BT_2268 – SusC homolog in Bacteroides thetaiotaomicron

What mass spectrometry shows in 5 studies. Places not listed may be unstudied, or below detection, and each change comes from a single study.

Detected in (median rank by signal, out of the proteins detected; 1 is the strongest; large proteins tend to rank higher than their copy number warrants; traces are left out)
cultured cells — no. 410 of 2000 (3 studies, 120 to 640)
cultured cells (Bacteroides thetaiotaomicron with Agathobacter rectalis) — no. 750 of 2000 (1 study)

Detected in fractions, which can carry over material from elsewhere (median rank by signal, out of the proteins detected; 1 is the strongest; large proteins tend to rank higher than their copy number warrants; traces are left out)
cultured cells, membranes — no. 54 of 3200 (1 study)
cultured cells, outer membrane vesicles — no. 68 of 760 (1 study)

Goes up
outer membrane vesicles from cultures of Bacteroides thetaiotaomicron VPI-5482; glucose-6-phosphate dehydrogenase (BT1221) deletion vs wild type: 9.1-fold (n=5)

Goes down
Bacteroides thetaiotaomicron VPI-5482 cultures in minimal medium; egg-white protein vs glucose as sole carbon source: 3.1-fold (n=3)
Bacteroides thetaiotaomicron VPI-5482 cultures in minimal medium; mucin vs glucose as sole carbon source: 2.6-fold (n=3)
Bacteroides thetaiotaomicron VPI-5482 cultures in minimal medium; soy protein vs glucose as sole carbon source: 2.8-fold (n=3)
Bacteroides thetaiotaomicron VPI-5482 cultures in minimal medium; egg-white protein vs yeast protein as sole carbon source: 1.9-fold (n=4)
whole cells of Bacteroides thetaiotaomicron VPI-5482; BT1221 (G6PDH) deletion vs wild type: 1.7-fold (n=6)
whole cells of Bacteroides thetaiotaomicron VPI-5482; ppGpp0 in rokA deletion vs rokA deletion alone: 1.6-fold (n=5)